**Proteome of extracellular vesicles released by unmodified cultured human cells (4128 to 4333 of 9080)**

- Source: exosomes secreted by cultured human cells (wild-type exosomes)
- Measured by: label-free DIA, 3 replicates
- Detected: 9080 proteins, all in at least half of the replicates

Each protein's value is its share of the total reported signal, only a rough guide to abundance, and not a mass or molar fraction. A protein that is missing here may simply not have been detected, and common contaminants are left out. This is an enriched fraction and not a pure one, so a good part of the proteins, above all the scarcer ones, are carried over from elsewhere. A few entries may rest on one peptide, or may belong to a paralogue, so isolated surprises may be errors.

Mitotic checkpoint serine/threonine-protein kinase BUB1 (BUB1): 16 ppm, annotated in: nucleus and chromosome; CMP-N-acetylneuraminate-beta-galactosamide-alpha-2,3-sialyltransferase 2 (ST3GAL2): 16 ppm, annotated in: Golgi and secreted; Signal recognition particle 14 kDa protein (SRP14): 16 ppm, annotated in: cytoplasm; Cleavage stimulation factor subunit 2 tau variant (CSTF2T): 16 ppm, annotated in: nucleus; DEP domain-containing protein 1B (DEPDC1B): 16 ppm; Liprin-beta-2 (PPFIBP2): 16 ppm; E3 ubiquitin-protein ligase RNF114 (RNF114): 16 ppm, annotated in: cytoplasm and nucleus; Endonuclease domain-containing 1 protein (ENDOD1): 16 ppm, annotated in: secreted; Peroxisomal carnitine O-octanoyltransferase (CROT): 16 ppm, annotated in: peroxisome; Src substrate cortactin (CTTN): 16 ppm, annotated in: cytoplasm and cytoskeleton; Immunoglobulin-binding protein 1 (IGBP1): 16 ppm, annotated in: cytoplasm; AT-rich interactive domain-containing protein 1B (ARID1B): 16 ppm, annotated in: nucleus; HAUS augmin-like complex subunit 1 (HAUS1): 16 ppm, annotated in: cytoplasm and cytoskeleton; Large ribosomal subunit protein mL41 (MRPL41): 16 ppm, annotated in: mitochondrion; tRNA (carboxymethyluridine(34)-5-O)-methyltransferase ALKBH8 (ALKBH8): 16 ppm, annotated in: cytoplasm and nucleus.
RNA-binding protein Nova-1 (NOVA1): 16 ppm, annotated in: nucleus; tRNA pseudouridine(38/39) synthase (PUS3): 16 ppm, annotated in: nucleus; Eukaryotic translation initiation factor 1 (EIF1): 16 ppm, annotated in: cytoplasm; Frizzled-6 (FZD6): 16 ppm, annotated in: membrane and cell membrane; Glycosyltransferase 8 domain-containing protein 2 (GLT8D2): 16 ppm, annotated in: membrane; Ribosome biogenesis protein SLX9 homolog (SLX9): 16 ppm, annotated in: nucleus and nucleolus; AMP deaminase 3 (AMPD3): 16 ppm; BEN domain-containing protein 3 (BEND3): 16 ppm, annotated in: nucleus and nucleolus; Serine/threonine-protein phosphatase 2A regulatory subunit B'' subunit beta (PPP2R3B): 16 ppm, annotated in: nucleus; Polyadenylate-binding protein-interacting protein 2 (PAIP2): 16 ppm, annotated in: cytoplasm; [F-actin]-monooxygenase MICAL1 (MICAL1): 16 ppm, annotated in: cytoplasm and cytoskeleton; D-glucuronyl C5-epimerase (GLCE): 16 ppm, annotated in: Golgi; Protein KRBA1 (KRBA1): 16 ppm; Protein polybromo-1 (PBRM1): 16 ppm, annotated in: nucleus; Procathepsin L (CTSL): 16 ppm, annotated in: lysosome and apical cell membrane.
NHS-like protein 3 (NHSL3): 16 ppm; Actin-related protein 6 (ACTR6): 16 ppm, annotated in: cytoplasm and cytoskeleton; Armadillo-like helical domain-containing protein 3 (ARMH3): 16 ppm, annotated in: Golgi and cytoplasm; Palmitoyltransferase ZDHHC12 (ZDHHC12): 16 ppm, annotated in: Golgi and endoplasmic reticulum; F-box only protein 2 (FBXO2): 16 ppm, annotated in: cytoplasm and microsome membrane; Zinc finger protein 316 (ZNF316): 16 ppm, annotated in: nucleus; Oxysterol-binding protein-related protein 8 (OSBPL8): 16 ppm, annotated in: endoplasmic reticulum and nucleus; Intraflagellar transport protein 46 homolog (IFT46): 16 ppm, annotated in: cytoplasm and cytoskeleton; Collagen alpha-5(IV) chain (COL4A5): 16 ppm, annotated in: secreted and extracellular space; Nuclear distribution protein nudE-like 1 (NDEL1): 16 ppm, annotated in: cytoplasm and cytoskeleton; TRAF-type zinc finger domain-containing protein 1 (TRAFD1): 16 ppm; Leucine-rich repeat-containing protein 14 (LRRC14): 16 ppm, annotated in: cytoplasm; Latent-transforming growth factor beta-binding protein 2 (LTBP2): 16 ppm, annotated in: secreted and extracellular space; Bcl-2-associated transcription factor 1 (BCLAF1): 16 ppm, annotated in: cytoplasm and nucleus; Insulin-like growth factor-binding protein 2 (IGFBP2): 16 ppm, annotated in: secreted.
Nucleoplasmin-3 (NPM3): 16 ppm, annotated in: nucleus and nucleolus; Zinc finger protein 592 (ZNF592): 16 ppm, annotated in: nucleus; Golgin subfamily A member 5 (GOLGA5): 16 ppm, annotated in: Golgi; Serine/threonine-protein phosphatase 2A regulatory subunit B'' subunit alpha (PPP2R3A): 16 ppm; 1-phosphatidylinositol 4,5-bisphosphate phosphodiesterase eta-1 (PLCH1): 16 ppm, annotated in: cytoplasm and membrane; Solute carrier family 25 member 3 (SLC25A3): 16 ppm, annotated in: mitochondrion; Ubiquitin-associated protein 2-like (UBAP2L): 16 ppm, annotated in: nucleus and chromosome; Stromal membrane-associated protein 2 (SMAP2): 16 ppm, annotated in: cytoplasm; DNA repair protein XRCC4 (XRCC4): 16 ppm, annotated in: nucleus and chromosome; Inositol hexakisphosphate kinase 1 (IP6K1): 16 ppm, annotated in: cytoplasm and nucleus; RNA-binding protein 26 (RBM26): 16 ppm; Cell adhesion molecule-related/down-regulated by oncogenes (CDON): 16 ppm, annotated in: cell membrane; BTB/POZ domain-containing protein KCTD1 (KCTD1): 16 ppm, annotated in: nucleus; RNA exonuclease 4 (REXO4): 16 ppm, annotated in: nucleus and nucleolus; Heparan-sulfate 6-O-sulfotransferase 1 (HS6ST1): 16 ppm, annotated in: membrane.
Mitochondrial import receptor subunit TOM20 homolog (TOMM20): 16 ppm, annotated in: mitochondrion; Probable RNA/DNA demethylase ALKBH6 (ALKBH6): 16 ppm, annotated in: cytoplasm and nucleus; E3 ubiquitin-protein ligase MIB1 (MIB1): 16 ppm, annotated in: cytoplasm and cytoskeleton; Ras-related protein Rab-8A (RAB8A): 16 ppm, annotated in: cell membrane and Golgi; Trophoblast glycoprotein (TPBG): 16 ppm, annotated in: cell membrane; ATP synthase F(0) complex subunit f, mitochondrial (ATP5MF): 16 ppm, annotated in: mitochondrion; Immunoglobulin superfamily member 10 (IGSF10): 16 ppm, annotated in: secreted; Cyclin-dependent kinase 19 (CDK19): 16 ppm, annotated in: cytoplasm and perinuclear region; Integrin alpha-7 (ITGA7): 16 ppm, annotated in: membrane; Pleckstrin homology domain-containing family F member 1 (PLEKHF1): 16 ppm, annotated in: nucleus and cytoplasm; F-actin-capping protein subunit alpha-2 (CAPZA2): 16 ppm; NADH dehydrogenase [ubiquinone] iron-sulfur protein 3, mitochondrial (NDUFS3): 16 ppm, annotated in: mitochondrion; CDK5 regulatory subunit-associated protein 2 (CDK5RAP2): 16 ppm, annotated in: cytoplasm and cytoskeleton; Neuroligin-2 (NLGN2): 16 ppm, annotated in: cell membrane and postsynaptic cell membrane; FHF complex subunit HOOK-interacting protein 1A (FHIP1A): 16 ppm.
Tetraspanin-13 (TSPAN13): 16 ppm, annotated in: membrane; Endoplasmic reticulum aminopeptidase 1 (ERAP1): 16 ppm, annotated in: endoplasmic reticulum; Serine/threonine-protein kinase SIK3 (SIK3): 16 ppm, annotated in: cytoplasm; Endothelin-converting enzyme 1 (ECE1): 16 ppm, annotated in: cell membrane; Putative phospholipase B-like 2 (PLBD2): 16 ppm, annotated in: lysosome; Paxillin (PXN): 16 ppm, annotated in: cytoplasm and cytoskeleton; F-box/SPRY domain-containing protein 1 (FBXO45): 16 ppm, annotated in: secreted and postsynaptic cell membrane; Protein yippee-like 5 (YPEL5): 16 ppm, annotated in: nucleus and cytoplasm; H(+)/Cl(-) exchange transporter 3 (CLCN3): 16 ppm, annotated in: early endosome membrane and late endosome membrane; Thioredoxin-dependent peroxide reductase, mitochondrial (PRDX3): 16 ppm, annotated in: mitochondrion and cytoplasm; Bridging integrator 3 (BIN3): 16 ppm, annotated in: cytoplasm and cytoskeleton; High affinity cGMP-specific 3',5'-cyclic phosphodiesterase 9A (PDE9A): 16 ppm, annotated in: cell projection and ruffle membrane; Band 4.1-like protein 1 (EPB41L1): 16 ppm, annotated in: cytoplasm and cytoskeleton; Fibronectin type III domain-containing protein 1 (FNDC1): 16 ppm, annotated in: secreted; Methenyltetrahydrofolate synthase domain-containing protein (MTHFSD): 16 ppm.
Tumor necrosis factor receptor superfamily member 6 (FAS): 16 ppm, annotated in: cell membrane and membrane raft; Nicotinamide/nicotinic acid mononucleotide adenylyltransferase 1 (NMNAT1): 16 ppm, annotated in: nucleus; Protein FRG1 (FRG1): 16 ppm, annotated in: nucleus and cajal body; Oxysterol-binding protein-related protein 2 (OSBPL2): 16 ppm, annotated in: cytoplasm and cytosol; Syntaxin-binding protein 6 (STXBP6): 16 ppm, annotated in: cytoplasm and membrane; Nephrocystin-3 (NPHP3): 16 ppm, annotated in: cell projection and cilium; Uncharacterized protein FLJ45252 (Q6ZSR9): 16 ppm; Ectodysplasin-A (EDA): 16 ppm, annotated in: cell membrane and secreted; U6 snRNA-associated Sm-like protein LSm8 (LSM8): 16 ppm, annotated in: nucleus; Battenin (CLN3): 16 ppm, annotated in: lysosome and late endosome; Protein argonaute-2 (AGO2): 16 ppm, annotated in: cytoplasm and p-body; Alpha-mannosidase 2x (MAN2A2): 15 ppm, annotated in: Golgi; Protein phosphatase 1A (PPM1A): 15 ppm, annotated in: nucleus and cytoplasm; Spectrin beta chain, non-erythrocytic 5 (SPTBN5): 15 ppm, annotated in: cytoplasm and cytoskeleton; POTE ankyrin domain family member F (POTEF): 15 ppm, annotated in: cytoplasm and cell cortex.
Melatonin-related receptor (GPR50): 15 ppm, annotated in: cell membrane and postsynaptic density; Vesicle transport protein GOT1B (GOLT1B): 15 ppm, annotated in: Golgi; U7 snRNA-associated Sm-like protein LSm10 (LSM10): 15 ppm, annotated in: nucleus; Serine/threonine-protein kinase LATS1 (LATS1): 15 ppm, annotated in: cytoplasm and cytoskeleton; Prostate tumor-overexpressed gene 1 protein (PTOV1): 15 ppm, annotated in: cytoplasm and nucleus; Methyl-CpG-binding domain protein 3 (MBD3): 15 ppm, annotated in: nucleus and chromosome; Kinesin-like protein KIF2C (KIF2C): 15 ppm, annotated in: cytoplasm and cytoskeleton; Actin, aortic smooth muscle (ACTA2): 15 ppm, annotated in: cytoplasm and cytoskeleton; Ribose-5-phosphate isomerase (RPIA): 15 ppm; Neurofilament light polypeptide (NEFL): 15 ppm, annotated in: cell projection and axon; Ankyrin repeat and SAM domain-containing protein 6 (ANKS6): 15 ppm, annotated in: cell projection and cilium; N-acetylgalactosaminyltransferase 7 (GALNT7): 15 ppm, annotated in: Golgi; Exosome complex component CSL4 (EXOSC1): 15 ppm, annotated in: nucleus and nucleolus; Surfeit locus protein 2 (SURF2): 15 ppm; Kinesin-like protein KIF3B (KIF3B): 15 ppm, annotated in: cytoplasm and cytoskeleton.
Non-structural maintenance of chromosomes element 3 homolog (NSMCE3): 15 ppm, annotated in: cytoplasm and nucleus; Metal transporter CNNM2 (CNNM2): 15 ppm, annotated in: cell membrane; Glutathione S-transferase C-terminal domain-containing protein (GSTCD): 15 ppm, annotated in: cytoplasm; Retrotransposon Gag-like protein 8C (RTL8C): 15 ppm; Cell death-inducing p53-target protein 1 (CDIP1): 15 ppm, annotated in: late endosome membrane and lysosome; Protein IWS1 homolog (IWS1): 15 ppm, annotated in: nucleus; APC membrane recruitment protein 1 (AMER1): 15 ppm, annotated in: cytoplasm and cell membrane; Phenazine biosynthesis-like domain-containing protein (PBLD): 15 ppm; E3 ubiquitin-protein ligase RNF34 (RNF34): 15 ppm, annotated in: cell membrane and endomembrane system; Cytospin-B (SPECC1): 15 ppm, annotated in: nucleus and membrane; Heparan sulfate glucosamine 3-O-sulfotransferase 3A1 (HS3ST3A1): 15 ppm, annotated in: Golgi; Ribonucleoside-diphosphate reductase subunit M2 B (RRM2B): 15 ppm, annotated in: cytoplasm and nucleus; Protein piccolo (PCLO): 15 ppm, annotated in: presynaptic active zone; Dedicator of cytokinesis protein 10 (DOCK10): 15 ppm, annotated in: nucleus and cytoplasm; DNA topoisomerase 2-binding protein 1 (TOPBP1): 15 ppm, annotated in: nucleus and chromosome.
Gelsolin (GSN): 15 ppm, annotated in: cytoplasm and cytoskeleton; CDC42 small effector protein 1 (CDC42SE1): 15 ppm, annotated in: cytoplasm and cytoskeleton; Derlin-1 (DERL1): 15 ppm, annotated in: endoplasmic reticulum; Protein arginine N-methyltransferase 7 (PRMT7): 15 ppm, annotated in: cytoplasm and cytosol; Cell division cycle protein 20 homolog (CDC20): 15 ppm, annotated in: cytoplasm and cytoskeleton; Ectonucleoside triphosphate diphosphohydrolase 7 (ENTPD7): 15 ppm, annotated in: cytoplasmic vesicle membrane; Growth arrest-specific protein 1 (GAS1): 15 ppm, annotated in: cell membrane; Tetraspanin-5 (TSPAN5): 15 ppm, annotated in: cell membrane; T-cell immunomodulatory protein (ITFG1): 15 ppm, annotated in: secreted and membrane; Coiled-coil domain-containing protein 124 (CCDC124): 15 ppm, annotated in: cytoplasm and cytoskeleton; Small integral membrane protein 12 (SMIM12): 15 ppm, annotated in: membrane; Biogenesis of lysosome-related organelles complex 1 subunit 5 (BLOC1S5): 15 ppm; Alsin (ALS2): 15 ppm; Espin-like protein (ESPNL): 15 ppm, annotated in: cell projection and stereocilium; SAP domain-containing ribonucleoprotein (SARNP): 15 ppm, annotated in: nucleus.
Transcription elongation factor A protein 1 (TCEA1): 15 ppm, annotated in: nucleus; Programmed cell death protein 2 (PDCD2): 15 ppm, annotated in: nucleus; Cytosolic iron-sulfur assembly component 2A (CIAO2A): 15 ppm, annotated in: cytoplasm; Akirin-1 (AKIRIN1): 15 ppm, annotated in: nucleus; GA-binding protein alpha chain (GABPA): 15 ppm, annotated in: nucleus; Tumor suppressor candidate 2 (TUSC2): 15 ppm; RING finger protein 150 (RNF150): 15 ppm, annotated in: membrane; Homeobox protein cut-like 1 (CUX1): 15 ppm, annotated in: nucleus; AP-4 complex subunit mu-1 (AP4M1): 15 ppm, annotated in: Golgi and early endosome; NEDD4-like E3 ubiquitin-protein ligase WWP2 (WWP2): 15 ppm, annotated in: nucleus; Delta(24)-sterol reductase (DHCR24): 15 ppm, annotated in: endoplasmic reticulum and Golgi; SURP and G-patch domain-containing protein 1 (SUGP1): 15 ppm, annotated in: nucleus; ADP-ribosylation factor-like protein 6-interacting protein 4 (ARL6IP4): 15 ppm, annotated in: nucleus and nucleolus; Josephin-1 (JOSD1): 15 ppm, annotated in: cell membrane and cytoplasm; Nucleolar and coiled-body phosphoprotein 1 (NOLC1): 15 ppm, annotated in: nucleus and nucleolus.
Cytosolic endo-beta-N-acetylglucosaminidase (ENGASE): 15 ppm, annotated in: cytoplasm and cytosol; Phosphatidylinositide phosphatase SAC2 (INPP5F): 15 ppm, annotated in: membrane and clathrin-coated pit; Adapter molecule crk (CRK): 15 ppm, annotated in: cytoplasm and cell membrane; Nuclear exosome regulator NRDE2 (NRDE2): 15 ppm, annotated in: nucleus and nucleolus; Splicing regulator SDE2 (SDE2): 15 ppm, annotated in: nucleus and cytoplasm; cGMP-dependent protein kinase 1 (PRKG1): 15 ppm, annotated in: cytoplasm; Copper homeostasis protein cutC homolog (CUTC): 15 ppm, annotated in: cytoplasm and nucleus; Leucine-rich repeat-containing protein 20 (LRRC20): 15 ppm; RNA-binding protein Musashi homolog 1 (MSI1): 15 ppm, annotated in: cytoplasm and nucleus; Heat shock 70 kDa protein 6 (HSPA6): 15 ppm; Rab11 family-interacting protein 5 (RAB11FIP5): 15 ppm, annotated in: cytoplasm and recycling endosome membrane; Neuralized-like protein 4 (NEURL4): 15 ppm, annotated in: cytoplasm and cytoskeleton; Polypeptide N-acetylgalactosaminyltransferase 18 (GALNT18): 15 ppm, annotated in: Golgi; Synaptotagmin-2 (SYT2): 15 ppm, annotated in: cytoplasmic vesicle and secretory vesicle; Nuclear factor related to kappa-B-binding protein (NFRKB): 15 ppm, annotated in: nucleus.
La-related protein 7 (LARP7): 15 ppm, annotated in: nucleus and nucleoplasm; E3 ubiquitin-protein ligase NRDP1 (RNF41): 15 ppm; Cyclin-A2 (CCNA2): 15 ppm, annotated in: nucleus and cytoplasm; Transforming growth factor beta activator LRRC32 (LRRC32): 15 ppm, annotated in: cell membrane and cell surface; Dedicator of cytokinesis protein 5 (DOCK5): 15 ppm, annotated in: cytoplasm and cell membrane; SWI/SNF-related matrix-associated actin-dependent regulator of chromatin subfamily A member 2 (SMARCA2): 15 ppm, annotated in: nucleus; Tyrosine-protein kinase Mer (MERTK): 15 ppm, annotated in: cell membrane; Endonuclease G, mitochondrial (ENDOG): 15 ppm, annotated in: mitochondrion; Lymphocyte antigen 6E (LY6E): 15 ppm, annotated in: cell membrane; Plakophilin-4 (PKP4): 15 ppm, annotated in: cell junction and desmosome; Tax1-binding protein 1 (TAX1BP1): 15 ppm, annotated in: cytoplasm and mitochondrion; Zinc finger and BTB domain-containing protein 40 (ZBTB40): 15 ppm, annotated in: nucleus; mRNA-decapping enzyme 1B (DCP1B): 15 ppm, annotated in: cytoplasm and nucleus; Lysine-specific demethylase 4A (KDM4A): 15 ppm, annotated in: nucleus; PDZ domain-containing protein GIPC1 (GIPC1): 15 ppm, annotated in: cytoplasm and membrane.
Mediator of RNA polymerase II transcription subunit 30 (MED30): 15 ppm, annotated in: nucleus; CaM kinase-like vesicle-associated protein (CAMKV): 15 ppm, annotated in: cell membrane and cytoplasmic vesicle membrane; Charged multivesicular body protein 6 (CHMP6): 15 ppm, annotated in: endomembrane system and endosome membrane; Methylcrotonoyl-CoA carboxylase beta chain, mitochondrial (MCCC2): 15 ppm, annotated in: mitochondrion; 3-ketoacyl-CoA thiolase, mitochondrial (ACAA2): 15 ppm, annotated in: mitochondrion; Fatty acid CoA ligase Acsl3 (ACSL3): 15 ppm, annotated in: mitochondrion and peroxisome; Transmembrane protein 178B (TMEM178B): 15 ppm, annotated in: membrane; CDGSH iron-sulfur domain-containing protein 2 (CISD2): 15 ppm, annotated in: endoplasmic reticulum and mitochondrion; Chloride channel protein ClC-Kb (CLCNKB): 15 ppm, annotated in: basolateral cell membrane; WAS/WASL-interacting protein family member 2 (WIPF2): 15 ppm, annotated in: cytoplasm and cytoskeleton; Arginine and glutamate-rich protein 1 (ARGLU1): 15 ppm, annotated in: nucleus and chromosome.